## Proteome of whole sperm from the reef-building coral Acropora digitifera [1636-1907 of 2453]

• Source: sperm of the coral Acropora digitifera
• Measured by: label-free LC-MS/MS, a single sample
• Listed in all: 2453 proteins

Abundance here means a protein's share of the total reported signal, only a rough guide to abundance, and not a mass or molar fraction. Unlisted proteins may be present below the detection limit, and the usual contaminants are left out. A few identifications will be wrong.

XP_015763401.1 (adenylosuccinate lyase-like isoform X1): 13 ppm; XP_015757187.1 (phosphatidylinositol 4-kinase alpha-like): 13 ppm; XP_015757371.1 (kelch-like protein 20): 13 ppm; XP_015771991.1 (ubiquitin fusion degradation protein 1 homolog isoform X1): 13 ppm; XP_015759899.1 (ras-related protein Rab-10-like isoform X2): 13 ppm; XP_015759898.1 (ras-related protein Rab-10-like isoform X1): 13 ppm; XP_015759983.1 (profilin-4-like): 13 ppm; XP_015749406.1 (LOW QUALITY PROTEIN: DNA mismatch repair protein MutS-like): 13 ppm; XP_015760993.1 (quinone oxidoreductase-like protein 2 homolog): 12 ppm; XP_015756716.1 (zinc transporter 9-like): 12 ppm; XP_015769190.1 (serine/threonine-protein phosphatase 4 catalytic subunit-like): 12 ppm; XP_015777477.1 (ubiquitin carboxyl-terminal hydrolase isozyme L3-like isoform X1): 12 ppm; XP_015779351.1 (myosin-11-like): 12 ppm; XP_015759115.1 (pyrroline-5-carboxylate reductase 3-like): 12 ppm; XP_015758136.1 (serine-rich adhesin for platelets-like isoform X1): 12 ppm; XP_015758137.1 (serine-rich adhesin for platelets-like isoform X2): 12 ppm; XP_015758138.1 (serine-rich adhesin for platelets-like isoform X3): 12 ppm; XP_015771446.1 (estradiol 17-beta-dehydrogenase 8-like): 12 ppm.
XP_015752627.1 (E3 ubiquitin-protein ligase HECTD3-like): 12 ppm; XP_015757553.1 (ras-related GTP-binding protein C-like): 12 ppm; XP_015748114.1 (nucleoside diphosphate-linked moiety X motif 6-like): 12 ppm; XP_015756084.1 (unconventional myosin-VI-like): 12 ppm; XP_015779615.1 (nephrocystin-4-like): 12 ppm; XP_015757720.1 (probable serine-O-acetyltransferase cys2): 12 ppm; XP_015760014.1 (uncharacterized protein C6orf118-like): 12 ppm; XP_015754524.1 (ABC transporter G family member 26-like): 12 ppm; XP_015763022.1 (78 kDa glucose-regulated protein-like): 12 ppm; XP_015753506.1 (ubiquinol-cytochrome-c reductase complex assembly factor 2-like): 12 ppm; XP_015756150.1 (sestrin-1-like): 12 ppm; XP_015762011.1 (26S proteasome non-ATPase regulatory subunit 13-like): 12 ppm; XP_015774931.1 (uncharacterized protein LOC107353124): 12 ppm; XP_015763988.1 (dimethylglycine dehydrogenase, mitochondrial-like): 12 ppm; XP_015761203.1 (E3 ubiquitin-protein ligase UBR4-like): 12 ppm; XP_015775890.1 (ras-like protein rasD): 12 ppm; XP_015775888.1 (ras-like protein rasD): 12 ppm; XP_015753226.1 (LOW QUALITY PROTEIN: deoxyhypusine synthase-like): 12 ppm.
XP_015779994.1 (probable ethanolamine kinase): 12 ppm; XP_015777770.1 (cation-dependent mannose-6-phosphate receptor-like): 12 ppm; XP_015775498.1 (WD repeat-containing protein 31-like): 12 ppm; XP_015779644.1 (mitochondrial import inner membrane translocase subunit Tim10 B-like): 12 ppm; XP_015753047.1 (uncharacterized protein LOC107332821): 12 ppm; XP_015754868.1 (deoxynucleoside triphosphate triphosphohydrolase SAMHD1-like): 12 ppm; XP_015776340.1 (putative transferase CAF17 homolog, mitochondrial): 12 ppm; XP_015751755.1 (peptidase M20 domain-containing protein 2-like): 11 ppm; XP_015774668.1 (phospholipase D1-like): 11 ppm; XP_015752146.1 (epsin-2-like): 11 ppm; XP_015765213.1 (ATP-dependent Clp protease ATP-binding subunit clpX-like, mitochondrial): 11 ppm; XP_015770947.1 (uncharacterized protein LOC107349327 isoform X1): 11 ppm; XP_015766357.1 (ubiquitin-like modifier-activating enzyme 6): 11 ppm; XP_015772900.1 (sodium/calcium exchanger 3-like): 11 ppm; XP_015775927.1 (LOW QUALITY PROTEIN: zonadhesin-like): 11 ppm; XP_015762398.1 (hydroxyacylglutathione hydrolase, mitochondrial-like): 11 ppm; XP_015764152.1 (protein FAM227B-like): 11 ppm; XP_015771665.1 (26S proteasome non-ATPase regulatory subunit 2-like): 11 ppm.
XP_015753558.1 (26S proteasome non-ATPase regulatory subunit 2-like): 11 ppm; XP_015765867.1 (COP9 signalosome complex subunit 1-like): 11 ppm; XP_015765865.1 (COP9 signalosome complex subunit 1-like): 11 ppm; XP_015760010.1 (iron sulfur cluster assembly protein 1, mitochondrial-like): 11 ppm; XP_015758567.1 (uncharacterized protein LOC107337846): 11 ppm; XP_015759353.1 (trafficking protein particle complex subunit 1-like): 11 ppm; XP_015775036.1 (uncharacterized protein LOC107353225): 11 ppm; XP_015775037.1 (uncharacterized protein LOC107353225): 11 ppm; XP_015752325.1 (uncharacterized protein LOC107332111): 11 ppm; XP_015766204.1 (V-type proton ATPase subunit C-like): 11 ppm; XP_015767938.1 (leukotriene A-4 hydrolase-like, partial): 11 ppm; XP_015779753.1 (heterogeneous nuclear ribonucleoprotein A1, A2/B1 homolog): 11 ppm; XP_015754781.1 (jouberin-like, partial): 11 ppm; XP_015759146.1 (thymidylate kinase-like): 11 ppm; XP_015775409.1 (dual specificity tyrosine-phosphorylation-regulated kinase 2-like isoform X1): 11 ppm; XP_015775410.1 (dual specificity tyrosine-phosphorylation-regulated kinase 4-like isoform X2): 11 ppm; XP_015775411.1 (dual specificity tyrosine-phosphorylation-regulated kinase 4-like isoform X2): 11 ppm; XP_015756419.1 (transmembrane protein 231-like isoform X1): 11 ppm.
XP_015756420.1 (transmembrane protein 231-like isoform X2): 11 ppm; XP_015758772.1 (uncharacterized protein LOC107338037): 11 ppm; XP_015756173.1 (spermidine synthase-like): 11 ppm; XP_015748807.1 (protoporphyrinogen oxidase-like): 11 ppm; XP_015779155.1 (protein MAATS1-like isoform X1): 11 ppm; XP_015762546.1 (fas-binding factor 1-like): 11 ppm; XP_015766406.1 (nuclear factor NF-kappa-B p105 subunit-like): 11 ppm; XP_015777184.1 (exocyst complex component 4-like): 11 ppm; XP_015780139.1 (TBC1 domain family member 31-like): 11 ppm; XP_015751074.1 (myotubularin-related protein 2-like): 11 ppm; XP_015756410.1 (lysine--tRNA ligase-like isoform X2): 11 ppm; XP_015756409.1 (lysine--tRNA ligase-like isoform X1): 11 ppm; XP_015767586.1 (dual 3',5'-cyclic-AMP and -GMP phosphodiesterase 11-like): 11 ppm; XP_015764299.1 (tetraspanin-7-like): 11 ppm; XP_015765544.1 (N(G),N(G)-dimethylarginine dimethylaminohydrolase 1-like, partial): 11 ppm; XP_015752941.1 (AP-2 complex subunit alpha-2-like): 11 ppm; XP_015757634.1 (ADP-ribosylation factor 6): 11 ppm; XP_015755164.1 (calbindin-32-like): 10 ppm.
XP_015747583.1 (guanidinobutyrase-like): 10 ppm; XP_015759785.1 (protein-L-isoaspartate(D-aspartate) O-methyltransferase-like): 10 ppm; XP_015750774.1 (protein-L-isoaspartate(D-aspartate) O-methyltransferase-like, partial): 10 ppm; XP_015774801.1 (alanine--tRNA ligase, cytoplasmic-like): 10 ppm; XP_015758092.1 (LOW QUALITY PROTEIN: AP-2 complex subunit alpha-2-like, partial): 10 ppm; XP_015749776.1 (prolyl endopeptidase-like): 10 ppm; XP_015775301.1 (uncharacterized protein LOC107353480 isoform X2): 10 ppm; XP_015775300.1 (uncharacterized protein LOC107353480 isoform X1): 10 ppm; XP_015750677.1 (glycerol-3-phosphate dehydrogenase, mitochondrial-like): 10 ppm; XP_015776543.1 (BAG family molecular chaperone regulator 1-like isoform X1): 10 ppm; XP_015748700.1 (galactokinase-like): 10 ppm; XP_015761526.1 (uncharacterized protein LOC107340675): 10 ppm; XP_015750605.1 (uncharacterized protein LOC107330516): 10 ppm; XP_015748539.1 (semaphorin-5A-like): 10 ppm; XP_015750863.1 (cytoplasmic dynein 2 heavy chain 1-like): 10 ppm; XP_015753228.1 (arfaptin-2-like): 10 ppm; XP_015748736.1 (protein phosphatase 2C-like domain-containing protein 1): 10 ppm; XP_015769563.1 (DCN1-like protein 4 isoform X3): 10 ppm.
XP_015769562.1 (DCN1-like protein 5 isoform X2): 10 ppm; XP_015769561.1 (DCN1-like protein 5 isoform X1): 10 ppm; XP_015757570.1 (L-gulonolactone oxidase-like): 10 ppm; XP_015754428.1 (NEDD8-activating enzyme E1 regulatory subunit-like): 10 ppm; XP_015773290.1 (ubiquilin-1-like): 10 ppm; XP_015773745.1 (uncharacterized protein LOC107351956): 10 ppm; XP_015765470.1 (cytochrome c oxidase assembly protein COX15 homolog): 10 ppm; XP_015754900.1 (gamma-soluble NSF attachment protein-like): 10 ppm; XP_015771741.1 (methionine adenosyltransferase 2 subunit beta-like): 9.9 ppm; XP_015752559.1 (UPF0676 protein C1494.01-like): 9.8 ppm; XP_015780385.1 (pecanex-like protein 4): 9.8 ppm; XP_015764721.1 (rho GTPase-activating protein 6-like): 9.8 ppm; XP_015764315.1 (ras-related protein Rab-38-like): 9.8 ppm; XP_015764599.1 (aklaviketone reductase DauE-like): 9.8 ppm; XP_015749139.1 (mitochondrial import inner membrane translocase subunit TIM14-like, partial): 9.7 ppm; XP_015773857.1 (elongation factor G, mitochondrial-like): 9.7 ppm; XP_015779278.1 (exocyst complex component 6B-like): 9.6 ppm; XP_015761517.1 (uncharacterized protein LOC107340661): 9.6 ppm.
XP_015770536.1 (dnaJ homolog subfamily C member 30-like): 9.6 ppm; XP_015760959.1 (sarcolemmal membrane-associated protein-like): 9.5 ppm; XP_015757031.1 (lipoamide acyltransferase component of branched-chain alpha-keto acid dehydrogenase complex, mitochondrial-like, partial): 9.5 ppm; XP_015755150.1 (peptide deformylase, mitochondrial-like): 9.5 ppm; XP_015748930.1 (ATP-dependent zinc metalloprotease FTSH 4, mitochondrial-like, partial): 9.5 ppm; XP_015763785.1 (dual specificity tyrosine-phosphorylation-regulated kinase 4-like): 9.5 ppm; XP_015764239.1 (protein TFG-like): 9.5 ppm; XP_015749660.1 (coiled-coil domain-containing protein 40-like): 9.4 ppm; XP_015778653.1 (coiled-coil domain-containing protein 177-like): 9.4 ppm; XP_015773210.1 (uncharacterized protein LOC107351436): 9.4 ppm; XP_015768441.1 (ketimine reductase mu-crystallin-like): 9.4 ppm; XP_015763807.1 (protein FAM13A-like): 9.4 ppm; XP_015759326.1 (EF-hand calcium-binding domain-containing protein 9-like): 9.3 ppm; XP_015759600.1 (LOW QUALITY PROTEIN: uncharacterized protein LOC107338862): 9.3 ppm; XP_015769961.1 (uncharacterized protein LOC107348435): 9.3 ppm; XP_015769928.1 (uncharacterized protein LOC107348400): 9.3 ppm; XP_015754197.1 (transmembrane protein 177-like): 9.2 ppm; XP_015754930.1 (trichohyalin-like): 9.2 ppm.
XP_015758014.1 (coiled-coil domain-containing protein 138-like): 9.2 ppm; XP_015777813.1 (glucose-6-phosphate isomerase-like): 9.2 ppm; XP_015769664.1 (uncharacterized protein LOC107348164): 9.1 ppm; XP_015773392.1 (transmembrane protein 229B-like): 9.1 ppm; XP_015766303.1 (oxysterol-binding protein-related protein 8-like): 9.1 ppm; XP_015751168.1 (synaptotagmin-6-like): 9.1 ppm; XP_015776834.1 (E3 ubiquitin-protein ligase UBR4-like): 9.1 ppm; XP_015750189.1 (WD repeat-containing protein 19-like): 9.1 ppm; XP_015773175.1 (importin subunit alpha-6-like, partial): 9.1 ppm; XP_015768272.1 (glycerophosphodiester phosphodiesterase 1-like): 8.9 ppm; XP_015750725.1 (nephrocystin-1-like): 8.9 ppm; XP_015759982.1 (FAD synthase-like): 8.9 ppm; XP_015753157.1 (peroxiredoxin-6-like): 8.9 ppm; XP_015769462.1 (uncharacterized protein LOC107347976): 8.9 ppm; XP_015756062.1 (uncharacterized protein LOC107335558): 8.9 ppm; XP_015752629.1 (sodium- and chloride-dependent GABA transporter 1-like): 8.8 ppm; XP_015764512.1 (gamma-glutamyltranspeptidase 1-like isoform X2): 8.8 ppm; XP_015764511.1 (gamma-glutamyltranspeptidase 1-like isoform X1): 8.8 ppm.
XP_015754894.1 (syntaxin-1A-like): 8.8 ppm; XP_015774592.1 (serine racemase-like): 8.8 ppm; XP_015764686.1 (COP9 signalosome complex subunit 7b-like): 8.8 ppm; XP_015752817.1 (uncharacterized protein LOC107332590): 8.7 ppm; XP_015752818.1 (uncharacterized protein LOC107332591): 8.7 ppm; XP_015761937.1 (DNA-directed RNA polymerases I, II, and III subunit RPABC3): 8.7 ppm; XP_015751342.1 (synaptobrevin homolog YKT6-like): 8.7 ppm; XP_015769019.1 (porphobilinogen deaminase-like): 8.7 ppm; XP_015773446.1 (acylglycerol kinase, mitochondrial-like): 8.7 ppm; XP_015777493.1 (acylglycerol kinase, mitochondrial-like): 8.7 ppm; XP_015772780.1 (flavin reductase (NADPH)-like): 8.7 ppm; XP_015772164.1 (armadillo repeat-containing protein 4-like): 8.6 ppm; XP_015748717.1 (kinesin-like protein KIF13A, partial): 8.6 ppm; XP_015752657.1 (LOW QUALITY PROTEIN: ras-related GTP-binding protein A-like): 8.6 ppm; XP_015758011.1 (ATP-dependent (S)-NAD(P)H-hydrate dehydratase-like): 8.6 ppm; XP_015757242.1 (bcl-2 homologous antagonist/killer-like): 8.6 ppm; XP_015776736.1 (adenosylhomocysteinase 2-like isoform X1): 8.6 ppm; XP_015760423.1 (KDEL motif-containing protein 1-like): 8.6 ppm.
XP_015765031.1 (kinesin-II 95 kDa subunit-like): 8.6 ppm; XP_015758741.1 (protein unc-119 homolog B-like): 8.6 ppm; XP_015762931.1 (pyrophosphatase PpaX-like): 8.6 ppm; XP_015775923.1 (multiple epidermal growth factor-like domains protein 11): 8.5 ppm; XP_015772418.1 (cation channel sperm-associated protein 3-like): 8.5 ppm; XP_015763519.1 (kelch-like protein 5 isoform X2): 8.5 ppm; XP_015763518.1 (kelch-like protein 5 isoform X1): 8.5 ppm; XP_015767611.1 (coiled-coil domain-containing protein 189-like): 8.5 ppm; XP_015768286.1 (uncharacterized protein LOC107346934): 8.5 ppm; XP_015768455.1 (T-complex protein 1 subunit eta-like): 8.5 ppm; XP_015767716.1 (LOW QUALITY PROTEIN: COP9 signalosome complex subunit 5-like): 8.5 ppm; XP_015766596.1 (MIF4G domain-containing protein A-like): 8.5 ppm; XP_015751485.1 (solute carrier family 25 member 40-like isoform X2): 8.5 ppm; XP_015751486.1 (solute carrier family 25 member 40-like isoform X3): 8.5 ppm; XP_015751484.1 (solute carrier family 25 member 40-like isoform X1): 8.5 ppm; XP_015776818.1 (nucleoporin NDC1-like isoform X1): 8.5 ppm; XP_015776820.1 (nucleoporin NDC1-like isoform X3): 8.5 ppm; XP_015776819.1 (nucleoporin NDC1-like isoform X2): 8.5 ppm.
XP_015778599.1 (dolichol-phosphate mannosyltransferase subunit 1-like): 8.4 ppm; XP_015773090.1 (glycine--tRNA ligase-like): 8.4 ppm; XP_015752027.1 (transcription factor A, mitochondrial-like): 8.4 ppm; XP_015772097.1 (WD repeat-containing protein 88-like isoform X2): 8.4 ppm; XP_015772096.1 (WD repeat-containing protein 88-like isoform X1): 8.4 ppm; XP_015759059.1 (uncharacterized protein LOC107338339): 8.4 ppm; XP_015766858.1 (uncharacterized protein LOC107345630): 8.4 ppm; XP_015756352.1 (probable D-lactate dehydrogenase, mitochondrial): 8.4 ppm; XP_015759818.1 (uncharacterized protein LOC107339092): 8.4 ppm; XP_015767371.1 (quinone oxidoreductase-like): 8.4 ppm; XP_015761777.1 (putative peptidyl-tRNA hydrolase PTRHD1 isoform X2): 8.4 ppm; XP_015761776.1 (putative peptidyl-tRNA hydrolase PTRHD1 isoform X1): 8.4 ppm; XP_015774369.1 (uncharacterized protein LOC107352562): 8.4 ppm; XP_015769107.1 (ATP synthase subunit s, mitochondrial-like isoform X1): 8.3 ppm; XP_015769108.1 (ATP synthase subunit s, mitochondrial-like isoform X2): 8.3 ppm; XP_015769109.1 (ATP synthase subunit s, mitochondrial-like isoform X3): 8.3 ppm; XP_015774007.1 (centrosome-associated protein 350-like): 8.3 ppm; XP_015762358.1 (uncharacterized protein LOC107341462): 8.3 ppm.
XP_015766351.1 (LOW QUALITY PROTEIN: isopentenyl-diphosphate Delta-isomerase 1-like): 8.3 ppm; XP_015749778.1 (uncharacterized protein LOC107329618): 8.2 ppm; XP_015750484.1 (hormone-sensitive lipase-like): 8.2 ppm; XP_015747295.1 (cytosolic acyl coenzyme A thioester hydrolase-like): 8.2 ppm; XP_015775473.1 (cation channel sperm-associated protein 4-like): 8.2 ppm; XP_015769206.1 (bis(5'-nucleosyl)-tetraphosphatase PrpE [asymmetrical]-like): 8.1 ppm; XP_015753721.1 (zinc finger ZZ-type and EF-hand domain-containing protein 1-like): 8.1 ppm; XP_015768189.1 (LOW QUALITY PROTEIN: ATPase ASNA1 homolog): 8.1 ppm; XP_015757420.1 (renalase-like): 8.1 ppm; XP_015779348.1 (uncharacterized protein LOC107357219): 8.1 ppm; XP_015780381.1 (amine oxidase [flavin-containing] A-like): 8.1 ppm; XP_015769717.1 (dnaJ homolog subfamily A member 3, mitochondrial-like): 8.1 ppm; XP_015761151.1 (E3 ubiquitin-protein ligase UBR4-like, partial): 8 ppm; XP_015753755.1 (protein SEC13 homolog): 8 ppm; XP_015757334.1 (V-type proton ATPase subunit H-like, partial): 8 ppm; XP_015749433.1 (neurofilament light polypeptide-like): 8 ppm; XP_015750742.1 (stress-induced-phosphoprotein 1-like, partial): 8 ppm; XP_015764592.1 (multidrug resistance-associated protein 1-like): 8 ppm.
XP_015765131.1 (phospholipase A-2-activating protein-like): 8 ppm; XP_015755803.1 (coiled-coil domain-containing protein 180-like, partial): 7.9 ppm; XP_015765034.1 (very-long-chain 3-oxoacyl-CoA reductase-B-like): 7.9 ppm; XP_015773705.1 (ATP-dependent zinc metalloprotease FTSH 4, mitochondrial-like): 7.9 ppm; XP_015762992.1 (charged multivesicular body protein 3-like): 7.9 ppm; XP_015752754.1 (myocilin-like): 7.8 ppm; XP_015775017.1 (Sjoegren syndrome/scleroderma autoantigen 1 homolog): 7.8 ppm; XP_015773798.1 (trichohyalin-like isoform X1): 7.8 ppm; XP_015773799.1 (trichohyalin-like isoform X2): 7.8 ppm; XP_015773800.1 (trichohyalin-like isoform X3): 7.8 ppm; XP_015753956.1 (disintegrin and metalloproteinase domain-containing protein 10-like): 7.7 ppm; XP_015774276.1 (hormone-sensitive lipase-like): 7.7 ppm; XP_015765590.1 (uncharacterized protein LOC107344456): 7.6 ppm; XP_015765591.1 (uncharacterized protein LOC107344456): 7.6 ppm; XP_015778274.1 (drebrin-like protein): 7.6 ppm; XP_015769111.1 (trafficking protein particle complex subunit 6B-like): 7.6 ppm; XP_015769110.1 (trafficking protein particle complex subunit 6B-like): 7.6 ppm; XP_015780301.1 (coronin-2B-like): 7.6 ppm.
XP_015761641.1 (dTDP-glucose 4,6-dehydratase-like): 7.6 ppm; XP_015773895.1 (RNA-binding protein Musashi homolog 2-like): 7.6 ppm; XP_015773842.1 (kinesin-associated protein 3-like): 7.6 ppm; XP_015757235.1 (uncharacterized protein LOC107336677): 7.6 ppm; XP_015755013.1 (protein FAM188B-like): 7.6 ppm; XP_015767852.1 (sphingosine-1-phosphate lyase 1-like): 7.5 ppm; XP_015777990.1 (phosphatidylinositide phosphatase SAC2-like): 7.5 ppm; XP_015768453.1 (phosphoethanolamine N-methyltransferase 1-like): 7.4 ppm; XP_015753477.1 (4-hydroxyphenylpyruvate dioxygenase-like protein): 7.4 ppm; XP_015757246.1 (guanidinoacetate N-methyltransferase A-like isoform X2): 7.4 ppm; XP_015757244.1 (guanidinoacetate N-methyltransferase A-like isoform X1): 7.4 ppm; XP_015751723.1 (programmed cell death protein 6-like): 7.4 ppm; XP_015779962.1 (exocyst complex component 2-like): 7.3 ppm; XP_015778043.1 (3-phosphoinositide-dependent protein kinase 1-like): 7.3 ppm; XP_015752732.1 (centrosomal protein of 164 kDa-like): 7.3 ppm; XP_015765747.1 (uncharacterized methyltransferase C25B8.09-like): 7.3 ppm; XP_015765027.1 (tectonic-3-like): 7.3 ppm; XP_015764344.1 (uncharacterized protein LOC107343290): 7.3 ppm.
XP_015750952.1 (methionine--tRNA ligase, cytoplasmic-like): 7.2 ppm; XP_015771929.1 (aspartyl aminopeptidase-like): 7.2 ppm.